At1g14310 (F14L17.7 protein) in Arabidopsis thaliana

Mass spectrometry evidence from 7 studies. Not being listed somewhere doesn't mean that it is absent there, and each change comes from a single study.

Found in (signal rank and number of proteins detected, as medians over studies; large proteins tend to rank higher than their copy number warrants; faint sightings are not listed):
  whole plant: rank 1600 of 7700 (2 studies, 1100 to 2200)
  seedling: rank 2300 of 6000 (4 studies, 1600 to 2600)
  seed: rank 4800 of 7800 (1 study)

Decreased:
  Arabidopsis thaliana Col-0 plants; carbon starvation vs control with carbon: 2.7× (n=4)
  Arabidopsis thaliana Col-0 plants; nitrogen starvation vs control with nitrogen: 1.7× (n=4)